## COPG1 – Coatomer subunit gamma-1, Homo sapiens (entries 1 to 241 of 1206)

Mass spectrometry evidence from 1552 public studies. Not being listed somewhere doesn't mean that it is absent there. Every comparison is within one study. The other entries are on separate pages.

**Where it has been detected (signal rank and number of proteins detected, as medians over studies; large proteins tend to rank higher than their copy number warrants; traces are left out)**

* THP-1 macrophages (Homo sapiens with Vaccinia virus): #96 of 7200 (1 study)
* Tig120 fibroblasts: #90 of 3500 (1 study)
* HFFF-TERT fibroblasts (Homo sapiens with human cytomegalovirus): #120 of 5800 (1 study)
* HFFF-TERT fibroblasts: #140 of 6900 (2 studies, 100 to 180)
* HFFF-TERT fibroblasts (Homo sapiens with Vaccinia virus): #140 of 6900 (2 studies, 110 to 170)
* myospheres: #90 of 2500 (1 study)
* internal thoracic artery endothelial cells: #100 of 3000 (1 study)
* fibroblasts (Homo sapiens with Murine respirovirus): #170 of 7300 (1 study)
* placenta barrier model: #170 of 7000 (1 study)
* ovarian clear cell carcinoma cells: #160 of 6100 (1 study)
* renal proximal tubular epithelial cells (Homo sapiens with BK polyomavirus): #180 of 7500 (1 study)
* endothelial cells: #140 of 4300 (1 study)
* RERF-LC-KJ cells: #120 of 3300 (1 study)
* renal proximal tubular epithelial cells: #180 of 7500 (1 study)
* lymphoblastoid cells: #130 of 3600 (2 studies, 74 to 190)
* low-grade serous ovarian cancer cells: #130 of 3400 (1 study)
* lentoid bodies: #210 of 8700 (1 study)
* intestinal epithelial cell monolayers: #170 of 5500 (1 study)
* kidney tubular epithelial cells: #230 of 9200 (1 study)
* TIG-3 cells: #200 of 6700 (1 study)
* fibroblasts (Homo sapiens with human cytomegalovirus): #200 of 6600 (1 study)
* MRC-5 cells (Homo sapiens with Simian adenovirus Y25 with Severe acute respiratory syndrome coronavirus 2): #190 of 5900 (1 study)
* liver sinusoidal endothelial cells: #210 of 6800 (1 study)
* LM2 cells: #230 of 7400 (1 study)
* RC-K8 cells: #240 of 7800 (1 study)
* SW1710 cells: #130 of 2500 (1 study)
* urothelial cells: #230 of 7500 (1 study)
* urothelial cells (Homo sapiens with BK polyomavirus): #240 of 7500 (1 study)
* LS1034 cells: #250 of 7900 (1 study)
* skeletal muscle myotubes: #170 of 3400 (2 studies, 61 to 270)
* mesenchymal stem cells: #200 of 4800 (4 studies, 86 to 320)
* T2 cells: #210 of 4700 (1 study)
* Panc 10.05 cells: #230 of 5500 (1 study)
* UPMM3 cells: #180 of 3200 (1 study)
* VM-Cub-1 cells: #160 of 2400 (1 study)
* BJ fibroblasts: #160 of 2500 (1 study)
* KM12L4a cells: #240 of 5600 (1 study)
* patient-derived tumoroids: #260 of 6600 (1 study)
* PSN1 cells: #300 of 8900 (1 study)
* A549-hACE2 cells: #260 of 6700 (1 study)
* A549-hACE2 cells (Homo sapiens with Severe acute respiratory syndrome coronavirus 2): #270 of 6700 (1 study)
* UPMM2 cells: #180 of 3000 (1 study)
* SW1990 cells: #270 of 7000 (1 study)
* stem cell-derived cardiomyocyte aggregates: #210 of 4000 (1 study)
* HFFF-TERT fibroblasts (Homo sapiens with Human betaherpesvirus 5): #280 of 7000 (2 studies, 180 to 380)
* hepatic stellate cells: #270 of 6400 (1 study)
* SNU-C5 cells (Homo sapiens with Escherichia coli): #320 of 9100 (1 study)
* HFF-1 cells (Homo sapiens with Human betaherpesvirus 5): #240 of 5100 (1 study)
* MCF7 and T47D cells: #290 of 7400 (1 study)
* meibomian gland carcinoma cells: #210 of 3800 (1 study)
* SGBS preadipocytes: #170 of 2600 (1 study)
* MDA-MB-231-LM2 cells: #250 of 5600 (1 study)
* HFF cells infected with parasites (Toxoplasma gondii with Homo sapiens): #220 of 4000 (1 study)
* MRC-5 cells: #200 of 3500 (3 studies, 150 to 360)
* D283 Med cells: #340 of 9600 (1 study)
* HFFF2 cells: #290 of 6700 (1 study)
* SCaBER cells: #260 of 5400 (1 study)
* fibroblasts: #270 of 5700 (6 studies, 170 to 790)
* NCI-H1568 cells: #300 of 7200 (1 study)
* SU.86.86 cells: #320 of 7900 (1 study)
* SCC13 cells: #240 of 4400 (1 study)
* cervical squamous cell carcinoma cells: #290 of 6300 (1 study)
* NUGC cells: #180 of 2200 (1 study)
* BJ-5ta cells: #300 of 6400 (1 study)
* cultured cancer cells: #340 of 8300 (1 study)
* TT cells: #340 of 8100 (1 study)
* N/TERT keratinocytes: #260 of 4700 (1 study)
* myoblasts (Homo sapiens with Zika virus): #220 of 3300 (1 study)
* pericytes: #310 of 6500 (1 study)
* SNU-C5 cells: #340 of 8000 (1 study)
* bone marrow stromal stem cells: #230 of 3700 (1 study)
* hTERT RPE-1 cells: #330 of 7100 (3 studies, 220 to 500)
* organotypic epidermis: #320 of 6700 (1 study)
* exocrine pancreas: #300 of 5800 (2 studies, 280 to 320)
* COR-L24 cells: #360 of 8500 (1 study)
* H4 cells: #280 of 5100 (1 study)
* ovarian tumor: #340 of 7300 (3 studies, 330 to 780)
* Patu-T cells: #210 of 2800 (1 study)
* HepAD38 cells: #270 of 4400 (1 study)
* NCH82 cells: #200 of 2600 (1 study)
* trophectoderm stem cells: #220 of 3000 (1 study)
* LM3 cells: #300 of 5300 (1 study)
* LS180 cells: #430 of 11000 (1 study)
* pancreatic tumor epithelium: #230 of 3200 (1 study)
* gingival fibroblasts (Homo sapiens with Human alphaherpesvirus 1): #300 of 5200 (1 study)
* HCCLM3 cells: #320 of 5800 (1 study)
* HFFF2 cells (Homo sapiens with Human betaherpesvirus 5): #340 of 6800 (1 study)
* Caco-2 cells (Homo sapiens with Severe acute respiratory syndrome coronavirus 2): #300 of 5100 (4 studies, 210 to 390)
* SD-1 cells: #320 of 5700 (1 study)
* mesangial cells: #350 of 6800 (1 study)
* C-28/I2 cells: #260 of 3800 (1 study)
* metastatic tumor: #190 of 2100 (1 study)
* HLE-B3 cells: #290 of 4600 (1 study)
* coronary artery smooth muscle cells: #250 of 3600 (2 studies)
* A549 cells (Homo sapiens with Human adenovirus C serotype 5): #320 of 5600 (1 study)
* HaCaT cells (Homo sapiens with Human alphaherpesvirus 1): #320 of 5800 (1 study)
* dermal lymphatic endothelial cells: #290 of 4600 (1 study)
* Huh7 cells (Homo sapiens with MERS coronavirus): #360 of 6900 (1 study)
* ABC-1 cells: #250 of 3300 (1 study)
* OE19 cells: #240 of 3200 (1 study)
* cartilage chondrocytes: #240 of 3100 (1 study)
* NALM-6 cells: #390 of 8100 (1 study)
* WPMY-1 cells: #240 of 3100 (1 study)
* Ewing sarcoma xenograft tumors (Homo sapiens with Mus musculus): #330 of 5600 (1 study)
* enteroids: #350 of 6300 (1 study)
* NCI-H838 cells: #240 of 3100 (1 study)
* KBM-7 cells: #380 of 7500 (1 study)
* NCI-H929 cells: #410 of 8500 (1 study)
* THP-1 cells (Homo sapiens with Semliki Forest virus): #310 of 4900 (1 study)
* MM6 cells: #340 of 5900 (1 study)
* prostate cancer organoids: #370 of 7100 (1 study)
* Mono-Mac-6 cells: #340 of 6000 (1 study)
* coronary artery endothelial cells: #280 of 3900 (4 studies, 140 to 890)
* Hs 578T cells: #340 of 5600 (2 studies, 270 to 400)
* A549 cells (Homo sapiens with Simian adenovirus Y25 with Severe acute respiratory syndrome coronavirus 2): #360 of 6400 (1 study)
* pancreatic duct-like organoids: #330 of 5200 (2 studies, 290 to 360)
* GP2d cells: #360 of 6200 (1 study)
* BxPC-3 cells: #270 of 3300 (3 studies, 260 to 690)
* Caco-2 cells: #310 of 4500 (7 studies, 200 to 2200)
* retinal pigment epithelium: #390 of 7100 (1 study)
* PC-3 cells: #360 of 5800 (10 studies, middle half 260 to 580)
* lung tumor: #320 of 4700 (5 studies, 110 to 710)
* SUIT-2.028 cells: #200 of 1700 (1 study)
* articular chondrocytes: #300 of 4000 (2 studies, 250 to 350)
* foreskin fibroblasts: #260 of 3000 (3 studies, 180 to 330)
* HPNE cells: #340 of 4900 (1 study)
* 1BR3-hTERT cells: #410 of 7400 (1 study)
* cholangiocytes: #420 of 7500 (1 study)
* dental pulp stem cells: #320 of 4400 (1 study)
* colon goblet cells: #400 of 6800 (1 study)
* WM239A cells: #410 of 7200 (1 study)
* TEX cells: #400 of 6800 (1 study)
* bone marrow plasma cells: #340 of 4900 (2 studies, 89 to 600)
* neuroblastoma cells: #300 of 3800 (1 study)
* fibroblasts (Homo sapiens with Human betaherpesvirus 5): #400 of 6900 (1 study)
* Huh7 cells (Homo sapiens with Severe acute respiratory syndrome coronavirus 2): #380 of 5900 (2 studies, 310 to 440)
* UM-UC-3 cells: #320 of 4100 (2 studies, 150 to 480)
* myoblasts: #250 of 2700 (2 studies, 210 to 290)
* ovarian carcinoma: #330 of 4400 (1 study)
* iPSC-derived astrocytes (Homo sapiens with JC polyomavirus): #430 of 7600 (1 study)
* SW1463 cells: #460 of 8600 (1 study)
* pericytes (Homo sapiens with Human immunodeficiency virus 1 with Severe acute respiratory syndrome coronavirus 2): #400 of 6500 (1 study)
* AsPC-1 cells: #320 of 4000 (3 studies, 170 to 460)
* cancer-associated fibroblasts: #410 of 6700 (2 studies, 200 to 630)
* bone marrow stromal cells: #270 of 2800 (2 studies, 250 to 290)
* pancreatic islets: #340 of 4700 (3 studies, 220 to 360)
* OCI-Ly1 cells: #450 of 7900 (1 study)
* hTERT-BJ-5ta fibroblasts: #240 of 2300 (1 study)
* THP-1 macrophages: #350 of 4800 (9 studies, middle half 300 to 440)
* MKN cells: #240 of 2200 (1 study)
* MFM223 and MDA-MB-231 cells: #430 of 6900 (1 study)
* cultured breast cell line: #430 of 6900 (1 study)
* OVCAR-8 cells: #400 of 6000 (3 studies, 320 to 780)
* SKOV3-IP1 cells: #410 of 6300 (1 study)
* brain microvascular endothelial cells: #360 of 4900 (5 studies, 160 to 510)
* cancer cell lines: #440 of 6900 (2 studies, 380 to 490)
* skin fibroblasts: #330 of 3900 (10 studies, middle half 240 to 370)
* MelJuSo cells: #370 of 5000 (2 studies, 290 to 460)
* A673 cells: #400 of 5900 (2 studies, 350 to 460)
* SUM159PT cells: #390 of 5600 (6 studies, 290 to 880)
* A-498 cells: #380 of 5300 (2 studies, 300 to 470)
* bladder cancer cell lines: #370 of 4900 (1 study)
* Huh7 cells (Homo sapiens with SARS coronavirus): #430 of 6500 (1 study)
* MDA-MB-468 cells: #400 of 5600 (5 studies, 290 to 730)
* H226 cells: #300 of 3100 (1 study)
* colon mucosa: #320 of 3700 (4 studies, 200 to 380)
* pancreatic tumor: #380 of 5100 (4 studies, 290 to 690)
* GAMG cells: #450 of 7000 (2 studies, 440 to 460)
* Calu-3 cells (Homo sapiens with Severe acute respiratory syndrome coronavirus 2): #470 of 7400 (4 studies, 300 to 900)
* pericytes (Homo sapiens with Severe acute respiratory syndrome coronavirus 2): #440 of 6500 (1 study)
* T47D cells: #360 of 4300 (8 studies, middle half 240 to 660)
* PL-21 cells: #410 of 5700 (1 study)
* K029A cells: #440 of 6600 (1 study)
* DKFZ-BT66 cells: #410 of 5700 (1 study)
* induced hepatocytes: #420 of 5900 (1 study)
* HEL92.1.7 cells: #420 of 5800 (1 study)
* adipocytes: #340 of 3700 (2 studies, 160 to 510)
* SET-2 cells: #420 of 5900 (1 study)
* RPE1 cells: #300 of 3000 (5 studies, 190 to 420)
* HCA2 fibroblasts: #240 of 2000 (1 study)
* SK-MEL-28 cells: #460 of 7000 (2 studies, 280 to 650)
* hepatic progenitor cells: #330 of 3400 (1 study)
* podocytes: #290 of 2700 (2 studies, 270 to 310)
* A1847 cells: #380 of 4400 (1 study)
* cultured adipocytes: #440 of 6000 (1 study)
* A549 cells (Homo sapiens with Influenza B virus): #420 of 5300 (1 study)
* U251 cells: #430 of 5400 (3 studies, 420 to 650)
* iPSC-derived cardioids: #390 of 4600 (1 study)
* aortic smooth muscle cells: #420 of 5300 (1 study)
* SiHa cells (Homo sapiens with Human papillomavirus type 16): #360 of 3900 (1 study)
* LNCaP AI cells: #480 of 6700 (1 study)
* granulosa cells: #370 of 4000 (4 studies, 240 to 480)
* trophoblast stem cells: #420 of 5200 (2 studies, 240 to 610)
* NCI-H1975 cells: #440 of 5500 (2 studies, 320 to 550)
* SW480 and SW620 cells: #360 of 3700 (1 study)
* ME-1 cells: #450 of 5800 (1 study)
* chorionic villi: #200 of 1100 (2 studies)
* synovial membrane: #490 of 7000 (1 study)
* SIG-M5 cells: #450 of 5800 (1 study)
* MO3.13 cells: #250 of 1800 (4 studies, 220 to 340)
* H292 cells: #240 of 1700 (1 study)
* tumor: #470 of 6200 (1 study)
* EA.hy926 cells: #530 of 7900 (2 studies, 440 to 620)
* THP-1 cells (Homo sapiens with Mycobacterium marinum): #330 of 3100 (1 study)
* AC16 cells (Homo sapiens with Severe acute respiratory syndrome coronavirus 2): #390 of 4400 (1 study)
* memory T cells: #440 of 5500 (1 study)
* MKN45 cells: #300 of 2400 (1 study)
* honeycomb cyst airway: #360 of 3500 (1 study)
* monocyte-derived mature dendritic cells (Homo sapiens with Human alphaherpesvirus 2): #370 of 3900 (1 study)
* UT-7 cells: #460 of 5900 (1 study)
* naive pluripotent stem cells: #390 of 4300 (1 study)
* mature monocyte-derived dendritic cells (Homo sapiens with human herpesvirus 2): #370 of 3800 (1 study)
* SKM-1 cells: #470 of 6000 (1 study)
* peripheral blood leukemia cells: #460 of 5600 (3 studies, 430 to 460)
* iPSC-derived myoblasts: #460 of 5700 (1 study)
* ileum: #360 of 3500 (1 study)
* prostate tumor xenograft: #240 of 1500 (1 study)
* OECM-1 cells: #500 of 6700 (1 study)
* Huh7 cells: #500 of 6500 (14 studies, middle half 400 to 870)
* UPMD2 cells: #340 of 3200 (1 study)
* transplanted colon organoids: #420 of 4700 (1 study)
* umbilical vein endothelial cells: #400 of 4100 (6 studies, 290 to 680)
* peripheral blood AML blasts: #460 of 5500 (1 study)
* NB4 cells: #430 of 4900 (2 studies, 400 to 470)
* NUGC-4 cells: #300 of 2300 (1 study)
* HUVEC: #480 of 6000 (7 studies, 200 to 970)
* mature monocyte-derived dendritic cells (Homo sapiens with human herpesvirus 1): #380 of 3800 (1 study)
* Kasumi-1 cells: #420 of 4500 (3 studies, 330 to 480)
* RKO cells: #450 of 5200 (9 studies, middle half 420 to 500)
* SCC61 cells: #360 of 3300 (1 study)
* hESC-derived organoids: #530 of 7200 (1 study)
* OCI-AML2 cells: #450 of 5200 (2 studies, 420 to 490)
* SNU-475 cells: #200 of 1000 (1 study)
* BT-549 cells: #480 of 5900 (4 studies, 310 to 830)
* HFF-1 cells: #440 of 4700 (4 studies, 190 to 770)
* macrophages: #380 of 3600 (2 studies, 380 to 390)
* KG-1 cells: #500 of 6000 (1 study)
* gastric cancer cell lines: #550 of 7500 (1 study)
* 293T cells (Homo sapiens with Severe acute respiratory syndrome coronavirus 2): #560 of 7600 (1 study)
* KYSE-270 cells: #590 of 8300 (1 study)
* WI-38 cells: #330 of 2500 (1 study)